ISCA2 – iron-sulfur cluster assembly 2, Equus caballus [ENSECAP00000015523]

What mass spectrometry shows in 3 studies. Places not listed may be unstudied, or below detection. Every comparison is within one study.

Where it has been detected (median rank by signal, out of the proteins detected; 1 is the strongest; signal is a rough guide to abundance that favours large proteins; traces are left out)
left ventricle: rank 1200 of 3600 (2 studies, 840 to 1500)
left atrium: rank 1200 of 3100 (3 studies, 540 to 1500)
right atrium: rank 1400 of 3900 (2 studies, 1000 to 1800)
right ventricle: rank 1500 of 4600 (1 study)